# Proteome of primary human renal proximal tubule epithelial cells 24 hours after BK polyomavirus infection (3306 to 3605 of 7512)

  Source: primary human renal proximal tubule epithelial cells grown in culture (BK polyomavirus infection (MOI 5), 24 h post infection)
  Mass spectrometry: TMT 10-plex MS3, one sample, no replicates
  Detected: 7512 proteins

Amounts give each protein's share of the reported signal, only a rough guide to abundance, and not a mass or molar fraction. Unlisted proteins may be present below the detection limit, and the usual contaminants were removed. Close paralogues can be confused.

  XPC DNA repair protein complementing XP-C cells [Q01831]; 78 ppm
  ADA Adenosine deaminase [P00813]; 78 ppm
  DMTN Dematin [Q08495]; 78 ppm
  TTC17 Tetratricopeptide repeat protein 17 [Q96AE7]; 78 ppm
  NELFB Negative elongation factor B [Q8WX92]; 78 ppm
  ANKS1A Ankyrin repeat and SAM domain-containing protein 1A [Q92625]; 78 ppm
  CSNK1A1 Casein kinase I isoform alpha [P48729]; 78 ppm
  KDM1B Lysine-specific histone demethylase 2 [Q8NB78]; 78 ppm
  ARRB2 Beta-arrestin-2 [P32121]; 78 ppm
  TECR Very-long-chain enoyl-CoA reductase [B3KSQ1]; 78 ppm
  KIF3B Kinesin-like protein KIF3B [O15066]; 78 ppm
  YTHDF2 YTH domain-containing family protein 2 [Q9Y5A9]; 78 ppm
  DGKH Diacylglycerol kinase eta [Q86XP1]; 78 ppm
  ALG2 Alpha-1,3/1,6-mannosyltransferase ALG2 [Q9H553]; 78 ppm
  SLC34A2 Sodium-dependent phosphate transport protein 2B [O95436]; 78 ppm
  MTMR12 Myotubularin-related protein 12 [Q9C0I1]; 78 ppm
  MFN1 Mitofusin-1 [Q8IWA4]; 78 ppm
  TOM1L2 TOM1-like protein 2 [Q6ZVM7]; 78 ppm
  THSD4 Thrombospondin type-1 domain-containing protein 4 [Q6ZMP0]; 78 ppm
  MRPS21 Small ribosomal subunit protein bS21m [P82921]; 78 ppm
  SSR1 Translocon-associated protein subunit alpha [P43307]; 77 ppm
  BCL7A B-cell CLL/lymphoma 7 protein family member A [Q4VC05]; 77 ppm
  LRCH1 Leucine-rich repeat and calponin homology domain-containing protein 1 [Q9Y2L9]; 77 ppm
  MRPL17 Large ribosomal subunit protein bL17m [Q9NRX2]; 77 ppm
  P3H1 Prolyl 3-hydroxylase 1 [Q32P28]; 77 ppm
  CKAP2 Cytoskeleton-associated protein 2 [Q8WWK9]; 77 ppm
  NBEAL2 Neurobeachin-like protein 2 [Q6ZNJ1]; 77 ppm
  PHPT1 14 kDa phosphohistidine phosphatase [Q9NRX4]; 77 ppm
  OXR1 Oxidation resistance protein 1 [Q8N573]; 77 ppm
  PLIN4 Perilipin-4 [Q96Q06]; 77 ppm
  ZC2HC1A Zinc finger C2HC domain-containing protein 1A [Q96GY0]; 77 ppm
  TIMM8A Mitochondrial import inner membrane translocase subunit Tim8 A [O60220]; 77 ppm
  NADK2 NAD kinase 2, mitochondrial [Q4G0N4]; 77 ppm
  TBCC Tubulin-specific chaperone C [Q15814]; 77 ppm
  NCBP1 Nuclear cap-binding protein subunit 1 [Q09161]; 77 ppm
  HDAC7 Histone deacetylase 7 [J3KPH8]; 77 ppm
  RBMS2 RNA-binding motif, single-stranded-interacting protein 2 [Q15434]; 77 ppm
  SKA3 Spindle and kinetochore-associated protein 3 [Q8IX90]; 77 ppm
  PHACTR4 Phosphatase and actin regulator 4 [Q8IZ21]; 77 ppm
  CNNM4 Metal transporter CNNM4 [Q6P4Q7]; 77 ppm
  LLGL1 Lethal(2) giant larvae protein homolog 1 [Q15334]; 77 ppm
  GIT2 ARF GTPase-activating protein GIT2 [Q14161]; 77 ppm
  TRABD TraB domain-containing protein [J3KPT4]; 77 ppm
  GATAD2B Transcriptional repressor p66-beta [Q8WXI9]; 77 ppm
  PRCC Proline-rich protein PRCC [Q92733]; 77 ppm
  IL6ST Interleukin-6 receptor subunit beta [P40189]; 77 ppm
  CAV1 Caveolin-1 [Q03135]; 77 ppm
  FOCAD Focadhesin [Q5VW36]; 77 ppm
  ARMC6 Armadillo repeat-containing protein 6 [Q6NXE6]; 77 ppm
  MRPL49 Large ribosomal subunit protein mL49 [Q13405]; 77 ppm
  PRPH Peripherin [P41219]; 77 ppm
  PPM1F Protein phosphatase 1F [P49593]; 77 ppm
  COA7 Cytochrome c oxidase assembly factor 7 [Q96BR5]; 77 ppm
  SCAF8 SR-related and CTD-associated factor 8 [Q9UPN6]; 77 ppm
  STX12 Syntaxin-12 [Q86Y82]; 76 ppm
  AGFG1 Arf-GAP domain and FG repeat-containing protein 1 [P52594]; 76 ppm
  RBM22 Pre-mRNA-splicing factor RBM22 [Q9NW64]; 76 ppm
  SHANK2 SH3 and multiple ankyrin repeat domains protein 2 [A6NHU9]; 76 ppm
  AAMP Angio-associated migratory cell protein [C9JEH3]; 76 ppm
  PIK3R1 Phosphatidylinositol 3-kinase regulatory subunit alpha [P27986]; 76 ppm
  SPG7 Mitochondrial inner membrane m-AAA protease component paraplegin [Q9UQ90]; 76 ppm
  RPAP1 RNA polymerase II-associated protein 1 [Q9BWH6]; 76 ppm
  GSTCD Glutathione S-transferase C-terminal domain-containing protein [Q8NEC7]; 76 ppm
  RBCK1 RanBP-type and C3HC4-type zinc finger-containing protein 1 [Q9BYM8]; 76 ppm
  B3GAT3 Galactosylgalactosylxylosylprotein 3-beta-glucuronosyltransferase 3 [O94766]; 76 ppm
  URB2 Unhealthy ribosome biogenesis protein 2 homolog [Q14146]; 76 ppm
  GPATCH4 G patch domain-containing protein 4 [Q5T3I0]; 76 ppm
  GCSH Glycine cleavage system H protein, mitochondrial [P23434]; 76 ppm
  VPS37B Vacuolar protein sorting-associated protein 37B [Q9H9H4]; 76 ppm
  URI1 Unconventional prefoldin RPB5 interactor 1 [O94763]; 76 ppm
  CETN2 Centrin-2 [P41208]; 76 ppm
  ZNF281 Zinc finger protein 281 [Q9Y2X9]; 76 ppm
  PSMB3 Proteasome subunit beta type-3 [P49720]; 76 ppm
  RSBN1 Lysine-specific demethylase 9 [Q5VWQ0]; 76 ppm
  MGLL Monoglyceride lipase [Q99685]; 76 ppm
  NFX1 Transcriptional repressor NF-X1 [Q12986]; 76 ppm
  ZBTB11 Zinc finger and BTB domain-containing protein 11 [O95625]; 76 ppm
  AGO2 Protein argonaute-2 [Q9UKV8]; 76 ppm
  PYCR1 Pyrroline-5-carboxylate reductase 1, mitochondrial [P32322]; 76 ppm
  PHAX Phosphorylated adapter RNA export protein [Q9H814]; 76 ppm
  DCAF1 DDB1- and CUL4-associated factor 1 [Q9Y4B6]; 76 ppm
  CTBP2 C-terminal-binding protein 2 [P56545]; 76 ppm
  AP4B1 AP-4 complex subunit beta-1 [Q9Y6B7]; 76 ppm
  NMNAT1 Nicotinamide/nicotinic acid mononucleotide adenylyltransferase 1 [Q9HAN9]; 76 ppm
  PSMB10 Proteasome subunit beta type-10 [P40306]; 76 ppm
  DPY19L1 Protein C-mannosyl-transferase DPY19L1 [Q2PZI1]; 76 ppm
  PTPN2 Tyrosine-protein phosphatase non-receptor type 2 [P17706]; 76 ppm
  ELAVL1 ELAV-like protein 1 [Q15717]; 76 ppm
  ARHGAP26 Rho GTPase-activating protein 26 [Q9UNA1]; 76 ppm
  MMUT Methylmalonyl-CoA mutase, mitochondrial [P22033]; 76 ppm
  PTK7 Inactive tyrosine-protein kinase 7 [Q13308]; 76 ppm
  SCAF11 Protein SCAF11 [Q99590]; 75 ppm
  CNOT4 CCR4-NOT transcription complex subunit 4 [O95628]; 75 ppm
  PDCL Phosducin-like protein [Q13371]; 75 ppm
  PUS7L Pseudouridylate synthase PUS7L [Q9H0K6]; 75 ppm
  GSTM5 Glutathione S-transferase Mu 5 [Q5T8R1]; 75 ppm
  CHMP1B Charged multivesicular body protein 1b [Q7LBR1]; 75 ppm
  YTHDF1 YTH domain-containing family protein 1 [Q9BYJ9]; 75 ppm
  WDR26 WD repeat-containing protein 26 [Q9H7D7]; 75 ppm
  LAS1L Ribosomal biogenesis protein LAS1L [Q9Y4W2]; 75 ppm
  SSH1 Protein phosphatase Slingshot homolog 1 [Q8WYL5]; 75 ppm
  SNX21 Sorting nexin-21 [Q969T3]; 75 ppm
  GULP1 PTB domain-containing engulfment adapter protein 1 [Q9UBP9]; 75 ppm
  AKT1 RAC-alpha serine/threonine-protein kinase [P31749]; 75 ppm
  RNF31 E3 ubiquitin-protein ligase RNF31 [Q96EP0]; 75 ppm
  CFAP36 Cilia- and flagella-associated protein 36 [Q96G28]; 75 ppm
  MYG1 MYG1 exonuclease [Q9HB07]; 75 ppm
  INTS13 Integrator complex subunit 13 [Q9NVM9]; 75 ppm
  RABGEF1 Rab5 GDP/GTP exchange factor [Q9UJ41]; 75 ppm
  WDR37 WD repeat-containing protein 37 [Q9Y2I8]; 75 ppm
  INTS8 Integrator complex subunit 8 [Q75QN2]; 75 ppm
  APC Adenomatous polyposis coli protein [P25054]; 75 ppm
  CNOT3 CCR4-NOT transcription complex subunit 3 [O75175]; 75 ppm
  PSMD10 26S proteasome non-ATPase regulatory subunit 10 [O75832]; 75 ppm
  ERCC2 General transcription and DNA repair factor IIH helicase subunit XPD [P18074]; 75 ppm
  RPRD1A Regulation of nuclear pre-mRNA domain-containing protein 1A [Q96P16]; 75 ppm
  NFKBIE NF-kappa-B inhibitor epsilon [O00221]; 75 ppm
  RBMS3 RNA-binding motif, single-stranded-interacting protein 3 [Q6XE24]; 74 ppm
  ENOPH1 Enolase-phosphatase E1 [Q9UHY7]; 74 ppm
  UAP1L1 UDP-N-acetylhexosamine pyrophosphorylase-like protein 1 [Q3KQV9]; 74 ppm
  PAM Peptidyl-glycine alpha-amidating monooxygenase [P19021]; 74 ppm
  MRPL27 Large ribosomal subunit protein bL27m [Q9P0M9]; 74 ppm
  ARAF Serine/threonine-protein kinase A-Raf [P10398]; 74 ppm
  RAB22A Ras-related protein Rab-22A [Q9UL26]; 74 ppm
  CEP128 Centrosomal protein of 128 kDa [Q6ZU80]; 74 ppm
  ZNF451 E3 SUMO-protein ligase ZNF451 [Q9Y4E5]; 74 ppm
  NLE1 Notchless protein homolog 1 [Q9NVX2]; 74 ppm
  GXYLT1 Glucoside xylosyltransferase 1 [Q4G148]; 74 ppm
  BBX HMG box transcription factor BBX [Q8WY36]; 74 ppm
  COL18A1 Collagen alpha-1(XVIII) chain [P39060]; 74 ppm
  FERMT1 Fermitin family homolog 1 [Q9BQL6]; 74 ppm
  DHTKD1 2-oxoadipate dehydrogenase complex component E1 [Q96HY7]; 74 ppm
  HMMR Hyaluronan mediated motility receptor [O75330]; 74 ppm
  DTNBP1 Dysbindin [Q96EV8]; 74 ppm
  NUB1 NEDD8 ultimate buster 1 [H3BM74]; 74 ppm
  TADA3 Transcriptional adapter 3 [O75528]; 74 ppm
  SP3 Transcription factor Sp3 [Q02447]; 74 ppm
  TIMM50 Mitochondrial import inner membrane translocase subunit TIM50 [Q3ZCQ8]; 74 ppm
  HDDC3 Guanosine-3',5'-bis(diphosphate) 3'-pyrophosphohydrolase MESH1 [Q8N4P3]; 74 ppm
  HIRA Protein HIRA [P54198]; 74 ppm
  NUTF2 Nuclear transport factor 2 [P61970]; 74 ppm
  HEATR6 HEAT repeat-containing protein 6 [Q6AI08]; 74 ppm
  PPIL4 Peptidyl-prolyl cis-trans isomerase-like 4 [Q8WUA2]; 74 ppm
  ATP12A Potassium-transporting ATPase alpha chain 2 [P54707]; 74 ppm
  PTEN Phosphatidylinositol 3,4,5-trisphosphate 3-phosphatase and dual-specificity protein phosphatase PTEN [P60484]; 74 ppm
  PRKACA cAMP-dependent protein kinase catalytic subunit alpha [P17612]; 74 ppm
  RUFY3 Protein RUFY3 [Q7L099]; 74 ppm
  MRRF Ribosome-recycling factor, mitochondrial [Q96E11]; 74 ppm
  ABLIM3 Actin-binding LIM protein 3 [O94929]; 74 ppm
  ITFG1 T-cell immunomodulatory protein [Q8TB96]; 74 ppm
  UFSP2 Ufm1-specific protease 2 [Q9NUQ7]; 74 ppm
  VARS2 Valine--tRNA ligase, mitochondrial [Q5ST30]; 74 ppm
  KSR1 Kinase suppressor of Ras 1 [Q8IVT5]; 74 ppm
  SDF2 Stromal cell-derived factor 2 [Q99470]; 74 ppm
  UCKL1 Uridine-cytidine kinase-like 1 [Q9NWZ5]; 73 ppm
  SCRN1 Secernin-1 [Q12765]; 73 ppm
  MRPL13 Large ribosomal subunit protein uL13m [Q9BYD1]; 73 ppm
  RICTOR Rapamycin-insensitive companion of mTOR [Q6R327]; 73 ppm
  PPP3CA Protein phosphatase 3 catalytic subunit alpha [Q08209]; 73 ppm
  MRPL3 39S ribosomal protein L3, mitochondrial [E7ETU7]; 73 ppm
  ZNF512B Zinc finger protein 512B [Q96KM6]; 73 ppm
  NDUFAF2 NADH dehydrogenase [ubiquinone] 1 alpha subcomplex assembly factor 2 [Q8N183]; 73 ppm
  SCO2 Protein SCO2 homolog, mitochondrial [O43819]; 73 ppm
  EML2 Echinoderm microtubule-associated protein-like 2 [O95834]; 73 ppm
  ADGRL2 Adhesion G protein-coupled receptor L2 [O95490]; 73 ppm
  NUP62 Nuclear pore glycoprotein p62 [P37198]; 73 ppm
  MSI2 RNA-binding protein Musashi homolog 2 [Q96DH6]; 73 ppm
  MIDEAS Mitotic deacetylase-associated SANT domain protein [Q6PJG2]; 73 ppm
  SASH1 SAM and SH3 domain-containing protein 1 [O94885]; 73 ppm
  USP16 Ubiquitin carboxyl-terminal hydrolase 16 [Q9Y5T5]; 73 ppm
  NUP37 Nucleoporin Nup37 [Q8NFH4]; 73 ppm
  INTS3 Integrator complex subunit 3 [Q68E01]; 73 ppm
  MIX23 Protein MIX23 [Q4VC31]; 73 ppm
  GNA12 Guanine nucleotide-binding protein subunit alpha-12 [Q03113]; 73 ppm
  CDK16 Cyclin-dependent kinase 16 [Q00536]; 73 ppm
  ABHD12 Lysophosphatidylserine lipase ABHD12 [Q8N2K0]; 73 ppm
  IDI1 Isopentenyl-diphosphate Delta-isomerase 1 [Q13907]; 73 ppm
  CRLF3 Cytokine receptor-like factor 3 [Q8IUI8]; 73 ppm
  SLCO4C1 Solute carrier organic anion transporter family member 4C1 [Q6ZQN7]; 73 ppm
  PLXNB1 Plexin-B1 [O43157]; 73 ppm
  TRPT1 tRNA 2'-phosphotransferase 1 [Q86TN4]; 73 ppm
  CEP250 Centrosome-associated protein CEP250 [Q9BV73]; 73 ppm
  RAB32 Ras-related protein Rab-32 [Q13637]; 73 ppm
  MRPL57 Large ribosomal subunit protein mL63 [Q9BQC6]; 73 ppm
  MAP3K20 Mitogen-activated protein kinase kinase kinase 20 [Q9NYL2]; 73 ppm
  ISY1 Pre-mRNA-splicing factor ISY1 homolog [Q9ULR0]; 73 ppm
  AARS2 Alanine--tRNA ligase, mitochondrial [Q5JTZ9]; 73 ppm
  CNOT6L CCR4-NOT transcription complex subunit 6-like [H0Y9Z5]; 73 ppm
  MOB1B MOB kinase activator 1B [Q7L9L4]; 72 ppm
  FNBP4 Formin-binding protein 4 [Q8N3X1]; 72 ppm
  PLEK2 Pleckstrin-2 [Q9NYT0]; 72 ppm
  Q6ZSR9 Uncharacterized protein FLJ45252; 72 ppm
  PRKCI Protein kinase C iota type [P41743]; 72 ppm
  PSMF1 Proteasome inhibitor PI31 subunit [Q92530]; 72 ppm
  FIGNL1 Fidgetin-like protein 1 [Q6PIW4]; 72 ppm
  FXR2 RNA-binding protein FXR2 [P51116]; 72 ppm
  GPC4 Glypican-4 [O75487]; 72 ppm
  HPCAL1 Hippocalcin-like protein 1 [P37235]; 72 ppm
  SBF2 Myotubularin-related protein 13 [Q86WG5]; 72 ppm
  SRPK1 SRSF protein kinase 1 [Q96SB4]; 72 ppm
  UBFD1 Ubiquitin domain-containing protein UBFD1 [O14562]; 72 ppm
  SMG8 Nonsense-mediated mRNA decay factor SMG8 [Q8ND04]; 72 ppm
  TRIM26 Tripartite motif-containing protein 26 [Q12899]; 72 ppm
  SECISBP2L Selenocysteine insertion sequence-binding protein 2-like [Q93073]; 72 ppm
  HEATR3 HEAT repeat-containing protein 3 [Q7Z4Q2]; 72 ppm
  TIGAR Fructose-2,6-bisphosphatase TIGAR [Q9NQ88]; 72 ppm
  MRPS15 Small ribosomal subunit protein uS15m [P82914]; 72 ppm
  TRAFD1 TRAF-type zinc finger domain-containing protein 1 [O14545]; 72 ppm
  PIP5K1A Phosphatidylinositol 4-phosphate 5-kinase type-1 alpha [A6PW57]; 72 ppm
  RRP15 RRP15-like protein [Q9Y3B9]; 72 ppm
  HECTD3 E3 ubiquitin-protein ligase HECTD3 [Q5T447]; 72 ppm
  GTF2H1 General transcription factor IIH subunit 1 [P32780]; 72 ppm
  REXO2 Oligoribonuclease, mitochondrial [Q9Y3B8]; 72 ppm
  HEXA Beta-hexosaminidase subunit alpha [H3BP20]; 72 ppm
  FRMD8 FERM domain-containing protein 8 [Q9BZ67]; 72 ppm
  TM9SF4 Transmembrane 9 superfamily member 4 [Q92544]; 72 ppm
  RHOT2 Mitochondrial Rho GTPase 2 [Q8IXI1]; 72 ppm
  SCPEP1 Retinoid-inducible serine carboxypeptidase [Q9HB40]; 72 ppm
  ORC5 Origin recognition complex subunit 5 [O43913]; 72 ppm
  GALNT10 Polypeptide N-acetylgalactosaminyltransferase 10 [Q86SR1]; 72 ppm
  BCAS2 Pre-mRNA-splicing factor SPF27 [O75934]; 72 ppm
  C6orf132 Uncharacterized protein C6orf132 [Q5T0Z8]; 72 ppm
  ATP1B3 Sodium/potassium-transporting ATPase subunit beta-3 [P54709]; 72 ppm
  ELL RNA polymerase II elongation factor ELL [P55199]; 72 ppm
  TRAPPC6B Trafficking protein particle complex subunit 6B [Q86SZ2]; 72 ppm
  ABHD11 sn-1-specific diacylglycerol lipase ABHD11 [Q8NFV4]; 72 ppm
  DNAJC21 DnaJ homolog subfamily C member 21 [Q5F1R6]; 72 ppm
  CASP4 Caspase-4 [P49662]; 71 ppm
  DAP3 Small ribosomal subunit protein mS29 [P51398]; 71 ppm
  EIF4EBP1 Eukaryotic translation initiation factor 4E-binding protein 1 [Q13541]; 71 ppm
  KLHL7 Kelch-like protein 7 [Q8IXQ5]; 71 ppm
  CERS2 Ceramide synthase 2 [Q96G23]; 71 ppm
  TUBG1 Tubulin gamma-1 chain [P23258]; 71 ppm
  NT5C2 Cytosolic purine 5'-nucleotidase [P49902]; 71 ppm
  ZWILCH Protein zwilch homolog [Q9H900]; 71 ppm
  SOAT1 Sterol O-acyltransferase 1 [P35610]; 71 ppm
  C19orf53 Leydig cell tumor 10 kDa protein homolog [Q9UNZ5]; 71 ppm
  MCCC1 Methylcrotonoyl-CoA carboxylase subunit alpha, mitochondrial [Q96RQ3]; 71 ppm
  SLC27A1 Long-chain fatty acid transport protein 1 [Q6PCB7]; 71 ppm
  FTSJ1 tRNA (cytidine(32)/guanosine(34)-2'-O)-methyltransferase [Q9UET6]; 71 ppm
  LAMTOR1 Ragulator complex protein LAMTOR1 [Q6IAA8]; 71 ppm
  NDUFB9 NADH dehydrogenase [ubiquinone] 1 beta subcomplex subunit 9 [Q9Y6M9]; 71 ppm
  KPNA1 Importin subunit alpha-5 [P52294]; 71 ppm
  NT5C 5'(3')-deoxyribonucleotidase, cytosolic type [Q8TCD5]; 71 ppm
  RAB12 Ras-related protein Rab-12 [Q6IQ22]; 71 ppm
  POLA2 DNA polymerase alpha subunit B [Q14181]; 71 ppm
  PDCL3 Phosducin-like protein 3 [Q9H2J4]; 71 ppm
  MRPS23 Small ribosomal subunit protein mS23 [Q9Y3D9]; 71 ppm
  ZNF609 Zinc finger protein 609 [O15014]; 71 ppm
  PPP4R2 Serine/threonine-protein phosphatase 4 regulatory subunit 2 [Q9NY27]; 71 ppm
  HAUS8 HAUS augmin-like complex subunit 8 [Q9BT25]; 71 ppm
  FHL1 Four and a half LIM domains protein 1 [Q13642]; 71 ppm
  ORC4 Origin recognition complex subunit 4 [O43929]; 71 ppm
  CBFB Core-binding factor subunit beta [Q13951]; 71 ppm
  PI4KB Phosphatidylinositol 4-kinase beta [Q9UBF8]; 71 ppm
  PDLIM4 PDZ and LIM domain protein 4 [P50479]; 71 ppm
  STK4 Serine/threonine-protein kinase 4 [Q13043]; 71 ppm
  UEVLD Ubiquitin-conjugating enzyme E2 variant 3 [Q8IX04]; 71 ppm
  ATG12 Ubiquitin-like protein ATG12 [C1IDX9]; 71 ppm
  GK Glycerol kinase [P32189]; 71 ppm
  TSC1 Hamartin [Q92574]; 71 ppm
  VPS52 Vacuolar protein sorting-associated protein 52 homolog [Q8N1B4]; 70 ppm
  DHCR7 7-dehydrocholesterol reductase [Q9UBM7]; 70 ppm
  MYO10 Unconventional myosin-X [Q9HD67]; 70 ppm
  CCN2 CCN family member 2 [P29279]; 70 ppm
  IRAK4 Interleukin-1 receptor-associated kinase 4 [Q9NWZ3]; 70 ppm
  VAMP8 Vesicle-associated membrane protein 8 [Q9BV40]; 70 ppm
  SLC3A1 Amino acid transporter heavy chain SLC3A1 [Q07837]; 70 ppm
  TRIT1 tRNA dimethylallyltransferase [Q9H3H1]; 70 ppm
  ELP4 Elongator complex protein 4 [G5E9D4]; 70 ppm
  FDXR NADPH:adrenodoxin oxidoreductase, mitochondrial [P22570]; 70 ppm
  EIF2B5 Translation initiation factor eIF2B subunit epsilon [Q13144]; 70 ppm
  SNX12 Sorting nexin-12 [Q9UMY4]; 70 ppm
  USP32 Ubiquitin carboxyl-terminal hydrolase 32 [Q8NFA0]; 70 ppm
  CLP1 Polyribonucleotide 5'-hydroxyl-kinase Clp1 [E9PL17]; 70 ppm
  GID8 Glucose-induced degradation protein 8 homolog [Q9NWU2]; 70 ppm
  C1orf122 Uncharacterized protein C1orf122 [Q6ZSJ8]; 70 ppm
  HGD Homogentisate 1,2-dioxygenase [Q93099]; 70 ppm
  ALDOC Fructose-bisphosphate aldolase C [P09972]; 70 ppm
  COMMD1 COMM domain-containing protein 1 [Q8N668]; 70 ppm
  NUP85 Nuclear pore complex protein Nup85 [Q9BW27]; 70 ppm
  KDM5C Lysine-specific demethylase 5C [P41229]; 70 ppm
  TEAD3 Transcriptional enhancer factor TEF-5 [Q99594]; 70 ppm
  STX18 Syntaxin-18 [Q9P2W9]; 70 ppm
  PBK Lymphokine-activated killer T-cell-originated protein kinase [Q96KB5]; 70 ppm
  NEK4 Serine/threonine-protein kinase Nek4 [P51957]; 70 ppm
  GOSR1 Golgi SNAP receptor complex member 1 [G5E9T8]; 70 ppm
  MCEE Methylmalonyl-CoA epimerase, mitochondrial [Q96PE7]; 70 ppm
  RNF167 E3 ubiquitin-protein ligase RNF167 [Q9H6Y7]; 70 ppm
  WAC WW domain-containing adapter protein with coiled-coil [Q9BTA9]; 70 ppm
  ARL1 ADP-ribosylation factor-like protein 1 [F8VYN9]; 70 ppm
  AFG2B ATPase family gene 2 protein homolog B [Q9BVQ7]; 70 ppm
  PJA2 E3 ubiquitin-protein ligase Praja-2 [O43164]; 70 ppm
  RPL36 Large ribosomal subunit protein eL36 [Q9Y3U8]; 70 ppm
  GALK2 N-acetylgalactosamine kinase [Q01415]; 69 ppm
  TRAPPC10 Trafficking protein particle complex subunit 10 [P48553]; 69 ppm
  FDFT1 Squalene synthase [P37268]; 69 ppm
  SAR1A Small COPII coat GTPase SAR1A [Q9NR31]; 69 ppm
  CIAO1 Probable cytosolic iron-sulfur protein assembly protein CIAO1 [O76071]; 69 ppm
  PYROXD1 Pyridine nucleotide-disulfide oxidoreductase domain-containing protein 1 [Q8WU10]; 69 ppm